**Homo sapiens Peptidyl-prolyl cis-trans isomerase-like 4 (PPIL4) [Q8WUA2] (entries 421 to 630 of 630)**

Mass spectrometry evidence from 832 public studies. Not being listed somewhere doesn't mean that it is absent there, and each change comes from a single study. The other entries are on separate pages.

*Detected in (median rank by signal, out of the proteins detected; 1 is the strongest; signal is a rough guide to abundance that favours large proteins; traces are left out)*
- BT-474 cells — rank 3100 of 5800 (4 studies, 2200 to 4000)
- KCNR cells — rank 3800 of 8700 (1 study)
- peripheral blood leukocytes — rank 2600 of 4100 (1 study)
- colon goblet cells — rank 3300 of 6800 (1 study)
- soleus muscle — rank 3100 of 5800 (1 study)
- PEO1 cells — rank 3200 of 6300 (1 study)
- LNCaP AI cells — rank 3300 of 6700 (1 study)
- iPSC-derived endothelial cells — rank 3300 of 6700 (1 study)
- HPAC cells — rank 3200 of 6100 (1 study)
- placenta barrier model — rank 3400 of 7000 (1 study)
- urothelial cells (Homo sapiens with BK polyomavirus) — rank 3500 of 7500 (1 study)
- HFFF2 cells — rank 3300 of 6700 (1 study)
- SK-N-SH cells (Homo sapiens with Severe acute respiratory syndrome coronavirus 2) — rank 2800 of 4600 (1 study)
- LGG275 astrocytoma cells — rank 3000 of 5300 (1 study)
- skin fibroblasts — rank 2800 of 4500 (5 studies, 1800 to 3100)
- urothelial cells — rank 3600 of 7500 (1 study)
- AGS cells — rank 3000 of 5300 (3 studies, 3000 to 3200)
- retinal pigment epithelium — rank 3500 of 7100 (1 study)
- patient-derived glioblastoma cells — rank 2700 of 4100 (1 study)
- monocytes — rank 2600 of 3900 (1 study)
- colorectal cancer organoids — rank 3300 of 6300 (2 studies, 2700 to 3900)
- pancreatic islets — rank 3500 of 6900 (1 study)
- MM.1S cells — rank 3500 of 6900 (4 studies, 2500 to 4100)
- granulosa cells — rank 3200 of 5700 (1 study)
- Panc 10.05 cells — rank 3100 of 5500 (1 study)
- SCaBER cells — rank 3100 of 5400 (1 study)
- monocyte-derived macrophages — rank 3300 of 5800 (4 studies, 2900 to 4100)
- RCC4 cells — rank 3400 of 6300 (1 study)
- iPSC-derived astrocytes — rank 3500 of 6800 (4 studies, 2000 to 3700)
- skin tumor — rank 3400 of 6500 (1 study)
- blood neutrophils — rank 3000 of 5000 (1 study)
- dermal lymphatic endothelial cells — rank 2900 of 4600 (1 study)
- NCI-H23 cells — rank 3200 of 5400 (2 studies, 1300 to 5000)
- cardiac endothelial cells — rank 3900 of 8400 (1 study)
- 451Lu cells — rank 2700 of 4000 (1 study)
- mesangial cells — rank 3600 of 6800 (1 study)
- endothelial colony forming cells — rank 4000 of 8300 (1 study)
- liver endothelial cells — rank 4000 of 8400 (1 study)
- vertebra bone marrow — rank 3200 of 5400 (1 study)
- umbilical vein endothelial cells — rank 3400 of 5900 (3 studies, 3200 to 3500)
- kidney endothelial cells — rank 4100 of 8500 (1 study)
- trophoblast stem cells — rank 3200 of 5200 (2 studies, 2800 to 3600)
- patient-derived tumoroids — rank 3600 of 6600 (1 study)
- lung endothelial cells — rank 4100 of 8500 (1 study)
- HBEC3-KT cells — rank 3000 of 4600 (1 study)
- osteoblasts — rank 3800 of 7100 (1 study)
- KMS-34 cells — rank 3100 of 4700 (1 study)
- lentoid bodies — rank 4200 of 8700 (1 study)
- metastatic pancreatic ductal adenocarcinoma tumor — rank 3800 of 7000 (1 study)
- melanoma — rank 3900 of 7400 (2 studies, 3500 to 4300)
- transplanted colon organoids — rank 3700 of 6700 (1 study)
- A1847 cells — rank 3000 of 4400 (1 study)
- intestinal organoid monolayers (Homo sapiens with microbial community) — rank 3600 of 6300 (1 study)
- breast — rank 3700 of 6600 (2 studies, 2500 to 4900)
- LM3 cells — rank 3300 of 5300 (1 study)
- valve interstitial cells — rank 4000 of 7600 (1 study)
- intestinal epithelial cell monolayers — rank 3400 of 5500 (1 study)
- brain organoids (Homo sapiens with Oropouche virus) — rank 3400 of 5200 (1 study)
- cholangiocytes — rank 4100 of 7500 (1 study)
- oral squamous cell carcinoma — rank 3200 of 4600 (1 study)
- bronchial epithelial cells (Homo sapiens with Severe acute respiratory syndrome-related coronavirus) — rank 3500 of 5400 (1 study)
- cancer-associated fibroblasts — rank 3900 of 6700 (2 studies, 3100 to 4700)
- ovarian tumor — rank 4100 of 7300 (3 studies, 3100 to 4200)
- A549 cells (Homo sapiens with Influenza B virus) — rank 3500 of 5300 (1 study)
- blood outgrowth endothelial cells — rank 4400 of 8300 (1 study)
- pancreatic stroma — rank 3500 of 5300 (1 study)
- midbrain organoids — rank 3800 of 6300 (1 study)
- bronchial epithelial cells — rank 3600 of 5500 (1 study)
- blastocyst — rank 3700 of 5800 (1 study)
- exocrine pancreas — rank 4000 of 6700 (1 study)
- enteroids — rank 3900 of 6300 (1 study)
- lung tumor — rank 3800 of 5900 (2 studies, 3100 to 4500)
- tumor — rank 4000 of 6200 (1 study)
- CD8+ CAR-T cells — rank 4100 of 6400 (1 study)
- exocrine pancreas parenchyma — rank 4100 of 5900 (1 study)
- skin organoid epidermis — rank 4500 of 7100 (1 study)
- jejunal mucosa — rank 4300 of 6400 (1 study)
- synovial membrane — rank 4700 of 7000 (1 study)

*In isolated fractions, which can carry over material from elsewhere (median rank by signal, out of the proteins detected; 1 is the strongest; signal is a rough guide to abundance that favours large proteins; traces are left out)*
- HEK293F cells, nucleus — rank 620 of 5100 (1 study)
- naive pluripotent stem cells, chromatin — rank 950 of 5600 (1 study)
- HEK293T cells, microsomes — rank 1000 of 6400 (1 study)
- K562 cells, NP-40-soluble fraction — rank 960 of 5400 (1 study)
- Huh7 cells, cytoplasm — rank 1000 of 5700 (1 study)
- HEK293 cells, chromatin — rank 940 of 4500 (1 study)
- U2OS cells, nucleus — rank 900 of 3100 (1 study)
- KE-37 cells, centrosomes — rank 890 of 3000 (1 study)
- fibroblasts, nucleus — rank 1400 of 6600 (1 study)
- fibroblasts, nucleus (Homo sapiens with Murine respirovirus) — rank 1500 of 6600 (1 study)
- fibroblasts, cytosol (Homo sapiens with Murine respirovirus) — rank 1600 of 5900 (1 study)
- fibroblasts, cytosol — rank 1700 of 6100 (1 study)
- IMR-90 cells, soluble fraction — rank 2100 of 7100 (1 study)

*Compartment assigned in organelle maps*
- nucleus — U2OS cells, NCI-H1568 cells, NCI-H1975 cells, NCI-H2009 cells, NCI-H727 cells, SGBS adipocytes, SGBS preadipocytes, iNeurons, CFBE41o- cells

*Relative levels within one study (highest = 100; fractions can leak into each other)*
- embryoid bodies 100, induced pluripotent stem cells 76, foreskin fibroblasts 57
- UT-7 cells 100, RS4;11 cells 90, THP-1 cells 85, MM6 cells 79, down to OCI-AML2 cells 41
- RPMI-7951 cells 100, SK-MEL-3 cells 79, A375 cells 73, G-361 cells 54, down to SH-4 cells 29
- KYSE-270 cells 100, SU.86.86 cells 90, COR-L24 cells 61, TT cells 50
- HEK293T cells 100, Jurkat cells 79, CAL-33 cells 64, SK-N-AS cells 33
- HEK293T cells 100, HCT116 cells 84, RPE1 cells 55, U2OS cells 55
- K562 cells 100, LPS141 cells 80, Jurkat cells 74, NCI-H2030 cells 71, down to MCF7 cells 40
- PANC-1 cells 100, AsPC-1 cells 74, SW1990 cells 57, MIA PaCa-2 cells 50, down to Panc 10.05 cells 31
- NCI-H23 cells culture medium 100, NCI-H1975 cells culture medium 41, NCI-H1437 cells culture medium 25
- JHOC-5 cells 100, IGROV1 cells 94, ES-2 cells 94, SK-OV-3 cells 58, down to OVSAHO cells 46
- fractions of HEK293T cells: whole 100, microsomes 69, REEP5-positive ER membrane vesicles 30
- fractions of HEK293T cells: whole 100, microsomes 70, SEC61b-positive ER membrane vesicles 32

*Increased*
- human A549 lung adenocarcinoma cells pre-treated with interferon alpha | RTCB knockout vs non-targeting control, both pre-treated with interferon alpha | quantified only in RTCB KO (n=4)
- cortical neurons differentiated from human induced pluripotent stem cells vs neural progenitor cells differentiated from human induced pluripotent stem cells | neurons vs neural progenitor cells | 2.1x (n=6)
- crude chromatin fraction of human HEK293 cells | heat shock vs control | 1.9x (n=3)
- crude chromatin fraction of human HEK293 cells | heat shock followed by recovery vs control | 1.6x (n=3)
- human HFF-1 foreskin fibroblasts | HCMV infection (72 h) vs mock, in wild-type cells | 1.5x (n=4)
- human HFFF-TERT telomerase-immortalised foreskin fibroblasts | MVA infection with cytosine arabinoside (18 h) vs mock-infected | 1.4x (n=2)
- human induced pluripotent stem cells 201B7 vs human dermal fibroblasts HDF1388 in culture | iPSC 201B7 vs parental dermal fibroblasts | 1.8x (n=3)
- human NGN3-inducible iPSC-derived neurons (NGN3m line) differentiated in culture | day 3 vs day 0 of doxycycline-induced NGN3 differentiation | 1.5x (n=3)
- human K029A melanoma cells | chronic BRAF-inhibitor resistant vs parental, both DMSO-treated | 1.7x (n=3)
- liver tissue from patients with hepatocellular carcinoma | hepatocellular carcinoma tumor vs adjacent non-tumor tissue | 2.4x (n=124)
- human NCI-H1944 lung adenocarcinoma cells | IFN-γ (48 h) vs no IFN-γ, both with negative control siRNA | 1.3x (n=3)
- human PaTu-8902 pancreatic cancer cells | 5 uM brequinar (7 days) vs DMSO | 1.4x (n=3)
- human SW620 colorectal adenocarcinoma cells | Pladienolide B (1.5 nM, 48 h) vs untreated | 1.5x (n=3)
- culture supernatant of human THP-1 cells | TNF plus cycloheximide (24 h) vs before treatment | quantified only in 24 h (n=4)

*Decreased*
- human ASC/TERT1 adipose-derived mesenchymal stem cells carrying an empty vector | osteogenic induction for 14 days vs growth medium (day 0), mock control cells | 1.7x (n=3)
- primary B cells isolated from human peripheral blood and cultured | EBV infection (28 days) vs uninfected | 1.3x (n=3)
- 10-week cortical organoids differentiated from human induced pluripotent stem cells vs human induced pluripotent stem cells (UCLiOO017-A-1 line) | cortical organoids (IDMA medium) vs undifferentiated iPSCs | 2.6x (n=3)
- 10-week cortical organoids differentiated from human induced pluripotent stem cells vs human induced pluripotent stem cells (UCLiOO017-A-1 line) | cortical organoids (BrainPhys medium) vs undifferentiated iPSCs | 4.4x (n=3)
- cultured human cancer cells carrying mutant p53 R273H | p53 and p62 double knockdown vs control shRNA | 1.5x (n=2)
- human HCC827 lung adenocarcinoma cells | gefitinib-resistant HCC827/GR vs parental HCC827 | 1.6x (n=3)
- human HEK293T cells | cysteine-free medium vs complete medium (24 h) | 1.7x (n=4)
- human HEK293T cells | MARCHF6 knockout vs non-targeting control | 1.4x (n=3)
- human induced pluripotent stem cells undergoing hepatogenic differentiation | day 12 of HC3X differentiation vs day 0 undifferentiated | 2.2x (n=4)
- human HMC3 microglial cells | Torin2 (24 h) vs DMSO | 1.7x (n=3)
- induced hepatocytes differentiated from human iPSCs in culture vs human induced pluripotent stem cells | induced hepatocytes vs iPSCs, both control | 2.3x (n=5)
- H9 human embryonic stem cells differentiating into induced neurons by NGN2 induction | day 10 vs day 0 of neuronal differentiation | 1.4x (n=2)
- day-12 induced neurons derived from human H9 embryonic stem cells | ATG12 knockout vs wild type | 1.4x (n=3)
- human iPSC-derived cells carrying doxycycline-inducible NGN2, cultured feeder-free | day 14 of neuronal induction vs undifferentiated iPSCs | 1.6x (n=3)
- human iPSC-derived cardiomyocytes | day 60 vs day 5 of maturation, cTnC D65A mutant | 3.2x (n=3)
- human induced pluripotent stem cells differentiated into keratinocytes in culture | day 17 of differentiation vs day 0 | 1.7x (n=5)
- human KOLF2.1J iPSCs differentiated into neurons in culture | day 21 of neuronal differentiation vs undifferentiated iPSCs | 1.8x (n=5)
- human KOLF2.1J iPSCs differentiated into neurons in culture | day 28 of neuronal differentiation vs undifferentiated iPSCs | 1.8x (n=5)
- human NGN3-inducible iPSC-derived neurons (NGN3m line) differentiated in culture | day 5 vs day 3 of doxycycline-induced NGN3 differentiation | 1.9x (n=3)
- human Ff-I01 iPSCs differentiated into hepatocyte-like cells in 2D culture | day 11 of differentiation vs day 0 iPSCs | 1.4x (n=3)
- human Ff-I01 iPSCs differentiated into hepatocyte-like cells in 2D culture | day 13 of differentiation vs day 0 iPSCs | 1.9x (n=3)
- human Ff-I01 iPSCs differentiated into hepatocyte-like cells in 2D culture | day 17 of differentiation vs day 0 iPSCs | 2.4x (n=2)
- human Ff-I01 iPSCs differentiated into hepatocyte-like cells in 2D culture | day 21 of differentiation vs day 0 iPSCs | 2.2x (n=3)
- lysosomes isolated by Lyso-IP from human K562 CRISPRi cells (total lysosomal extract) | ATP6V1E1 knockdown vs non-targeting control | 2.2x (n=3)
- immortalized human KM155C25 skeletal muscle satellite cells | differentiation day 3 (72 h) vs proliferating myoblasts (day -1) | 1.3x (n=3)
- immortalized human KM155C25 skeletal muscle satellite cells | differentiation day 4 (96 h) vs proliferating myoblasts (day -1) | 1.6x (n=3)
- human LUHMES cells differentiated towards neurons in culture | day 15 of differentiation vs day 0, wild type | 1.5x (n=3)
- human MDA-MB-231 breast cancer cells | palbociclib (7 days) vs DMSO, in serum-containing medium | 1.9x (n=2)
- human MDA-MB-231 breast cancer cells | palbociclib (7 days) vs DMSO, serum-free medium for the last 24 h | 1.7x (n=3)
- primary human myotubes differentiated in culture from skeletal muscle myoblasts in serum-free medium | IGF1 supplementation vs none, day 7 of differentiation | 1.5x (n=4)
- primary human myotubes differentiated in culture from skeletal muscle myoblasts in serum-free medium | IGF1 supplementation vs none, day 10 of differentiation | 1.7x (n=4)
- primary human myotubes differentiated in culture from skeletal muscle myoblasts in serum-free medium | day 10 vs day 1 of differentiation, with IGF1 | 1.6x (n=4)
- human pancreatic ductal adenocarcinoma cells | sotorasib plus JWJ-01-306 vs sotorasib alone (3 days) | 1.7x (n=3)
- human pancreatic ductal adenocarcinoma cells | JWJ-01-306 (5 days) vs DMSO | 1.8x (n=3)
- human pancreatic ductal adenocarcinoma cells | sotorasib plus JWJ-01-306 vs sotorasib alone (5 days) | 2x (n=3)
- human PC3 prostate cancer cells vs human RWPE-1 benign prostate epithelial cells | PC3 prostate cancer cells vs benign RWPE-1 cells, both in MEM | 2x (n=3)
- human ReNcell neural stem cells differentiated into neurons | day 18 vs day 0 of neuronal induction, 2D culture | 1.6x (n=2)
- human ReNcell neural stem cells differentiated into neurons | day 18 vs day 0 of neuronal induction, 3D culture | 1.6x (n=2)
- in vitro differentiated human SGBS adipocytes | rosiglitazone vs DMSO (8 days) | 1.5x (n=3)
- in vitro differentiated human SGBS adipocytes | 10 µM TCBPS vs DMSO (8 days) | 1.7x (n=4)
- human SH-SY5Y neuroblastoma cells | FT671 vs DMSO, undifferentiated | 1.5x (n=3)
- human SH-SY5Y neuroblastoma cells | retinoic acid in 10% FBS for 6 days vs undifferentiated | 2.2x (n=3)
- human SH-SY5Y neuroblastoma cells | differentiation for 10 days vs undifferentiated, wild type | 1.7x (n=3)
- human WI-38 fibroblast cells | aging vs control | 2x

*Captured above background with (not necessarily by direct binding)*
- RIME pull-downs from human 42D enzalutamide-resistant prostate cancer cells | ARNTL pull-down vs IgG, enzalutamide-resistant 42D cells | 2.4x (n=4)
- immunoprecipitates from human chronic lymphocytic leukemia cells vs immunoprecipitates from human B-cell lysates | TCL1A antibody pull-down vs IgG isotype control | quantified only in CLL TCL1A IP (n=3)
- immunoprecipitates from cultured human cells carrying a control Renilla sgRNA | DHX15 pull-down vs control IgG | 2.5x (n=3)
- streptavidin pull-downs of biotinylated proteins from fixed human cultured cells | XIST RNA FISH+ labeling vs control | 2.4x (n=3)
- BioID streptavidin pull-downs of BirA*-ARGLU1 from human Flp-In T-REx 293 cells vs streptavidin pull-downs of BirA* control from human Flp-In T-REx 293 cells | BirA*-ARGLU1 pull-down vs BirA* alone, both vehicle-treated | 240x (n=2)
- streptavidin BioID pull-downs from human HEK293 T-REx Flp-In cells | BirA*-METTL3 (N-terminal) pull-down vs BirA* alone | 2.1x (n=4)
- BioID proximity-labeling pull-downs from human Flp-In T-REx 293 cells | BirA-ADAR1 p110 vs BirA-GFP, both interferon alpha 2a treated | quantified only in p110 IFN (n=3)
- BioID proximity-labeling pull-downs from human Flp-In T-REx 293 cells | BirA-ADAR1 p110 EAA mutant vs BirA-GFP, both interferon alpha 2a treated | quantified only in p110 EAA IFN (n=3)
- streptavidin pull-downs of biotinylated nuclear proteins from human HCT116 cells | RBM42-APEX2 pull-down vs parental control without APEX2, untreated | 2.7x (n=3)
- streptavidin pull-downs from human HCT116 cells | RPN11-biotin pull-down vs untagged wild-type control, not crosslinked | 71x (n=2)
- streptavidin pull-downs from human HCT116 cells | RPN1-biotin pull-down vs untagged wild-type control, not cross-linked | 5x (n=2)
- streptavidin pull-downs of biotinylated proteins from human HEK293 Flp-In T-REx cells expressing FLAG-TurboID constructs | full-length RNPS1-TurboID vs NLS-TurboID control | 5.7x (n=4)
- streptavidin pull-downs of biotinylated proteins from human HEK293 Flp-In T-REx cells expressing FLAG-TurboID constructs | RNPS1 C-terminal deletion-TurboID vs NLS-TurboID control | 2.5x (n=4)
- streptavidin pull-downs of biotinylated proteins from human HEK293 Flp-In T-REx cells expressing Myc-UltraID constructs | full-length RNPS1-UltraID vs NLS-UltraID control | quantified only in RNPS1 full-length (n=4)
- streptavidin pull-downs from human HEK293 cells | EHMT2-BirA*Flag pull-down vs BirA*Flag alone | 4.4x (n=3)
- streptavidin pull-downs from human HEK293 cells | BirA*Flag-tLT330 pull-down vs BirA*Flag alone | 2.7x (n=3)
- streptavidin pull-downs from human HEK293 cells | tLT330-BirA*Flag pull-down vs BirA*Flag alone | 3.9x (n=3)
- acyl-biotin exchange streptavidin pull-downs from human HEK293 cells | hydroxylamine-treated (S-palmitoylated protein enrichment) vs no hydroxylamine control | 5.3x (n=4)
- pull-downs from the cytoplasmic fraction of DSP-crosslinked human HEK293-F cells | anti-CCT3 IP vs mock IgG IP, cytoplasmic fraction | quantified only in cytoplasm CCT3 (n=4)
- pull-downs from the nuclear fraction of DSP-crosslinked human HEK293-F cells | anti-CCT3 IP vs mock IgG IP, nuclear fraction | 2.5x (n=4)
- affinity purifications from human HEK293T cells | GMPS pull-down vs control | quantified only in GMPS (n=2)
- streptavidin pull-downs of biotinylated proteins from live human HEK293T cells expressing APEX2 constructs | APEX2-lamin A fusion vs free APEX2 | 2.7x (n=4)
- GFP-Trap pull-downs from human hTERT-RPE1 cells stably expressing GFP-WDFY2 vs GFP-Trap pull-downs from human hTERT-RPE1 cells stably expressing GFP | GFP-WDFY2 pull-down vs GFP alone | quantified only in GFP-WDFY2 (n=3)
- RNA-binding protein pull-downs from human Jurkat T cells co-incubated with EVs from RBE cells | EV RNA-tagged pull-down vs control, 5 h co-incubation | 13x (n=3)
- ChIP pull-downs of crosslinked chromatin from human Jurkat cells | MYB ChIP vs IgG ChIP, both DMSO-treated | 2x (n=4)
- nucleic acid affinity pull-downs from lysates of human THP-1 cells | poly(I:C) vs poly(C) | quantified only in poly(I:C) (n=4)
- streptavidin pull-downs from human U2OS cell lines stably expressing TurboID constructs | TurboID-PML wild type vs TurboID alone | quantified only in PML WT (n=3)
- streptavidin pull-downs from human U2OS Flp-In T-REx cells expressing TurboID fusions, induced with tetracycline for 24 h | TurboID-TAp53β pull-down vs TurboID alone | quantified only in TAp53β (n=3)
- streptavidin pull-downs from human U2OS Flp-In T-REx cells expressing TurboID fusions, induced with tetracycline for 24 h | TurboID-Δ133p53α pull-down vs TurboID alone | quantified only in Δ133p53α (n=3)
- streptavidin pull-downs from human U2OS Flp-In T-REx cells expressing TurboID fusions, induced with tetracycline for 24 h | TurboID-Δ133p53β pull-down vs TurboID alone | quantified only in Δ133p53β (n=3)
- streptavidin pull-downs from human U2OS Flp-In T-REx cells expressing TurboID fusions, induced with tetracycline for 24 h | TurboID-Δ40p53α pull-down vs TurboID alone | quantified only in Δ40p53α (n=3)

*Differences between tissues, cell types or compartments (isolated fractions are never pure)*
- Homo sapiens cultured cells | nucleus vs cytoplasm in mock-infected cells | 7x higher (n=4)
- Homo sapiens HEK293F cells | nuclear fraction vs cytoplasmic fraction | 4.5x higher (n=4)
- human HEK293T cells expressing cleavable epitope-tagged REEP5 | microsomes vs cell lysate | 1.6x lower (n=3)
- human HEK293T cells expressing cleavable epitope-tagged SEC61b | microsomes vs cell lysate | 1.5x lower (n=3)
- Homo sapiens | HUVECs vs iPSCs | 2.2x lower (n=3)
- Homo sapiens | hiPS cells vs HEK293 cells, both carrying inducible KRAB-dCas9 | 3.2x lower (n=3)
- sorted cells of the IDH1-mutant astrocytoma-derived line LGG275 after growth factor withdrawal | CD44-negative GLAST-negative oligodendrocyte-like cells vs CD44-positive GLAST-positive astrocyte-like cells | 2x higher (n=3)
- Homo sapiens | liver sinusoidal endothelial cells vs hepatocytes | 4.8x higher (n=3)
- Homo sapiens | SCC-25 cells vs HSC-6 cells | 2.4x higher (n=3)

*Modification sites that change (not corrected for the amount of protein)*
- K296 acetylation (Q8WUA2): human HAP1 cells | HDAC3 knockout with catalytically inactive HDAC3 vs wild type | 1.5x higher (n=3)
- S178 phosphorylation (Q8WUA2): human Jurkat T cells | activation for 15 min vs unstimulated | 1.7x lower (n=3)
- S178 phosphorylation (Q8WUA2): human Jurkat T cells | activation for 6 h vs unstimulated | 2.1x lower (n=3)
- S178 phosphorylation (Q8WUA2): human OVCAR5 ovarian cancer cells | cisplatin for 24 h vs untreated, V5-CT45 cells | 2.4x lower (n=4)
- S178 phosphorylation (Q8WUA2): differentiated human SGBS adipocytes at day 12 | 2 µM rosiglitazone vs solvent control | 1.7x higher (n=4)
- S393 phosphorylation (Q8WUA2): human DLD-1 cells | 10% serum (10 min) vs untreated | 23x higher (n=4)
- S393 phosphorylation (Q8WUA2): human SW-480 colorectal adenocarcinoma cells | LB-100 (4 µM, 12 h) vs untreated | 2.6x higher (n=4)
- T182 phosphorylation (Q8WUA2): differentiated human SGBS adipocytes at day 12 | 2 µM rosiglitazone vs solvent control | 1.7x higher (n=4)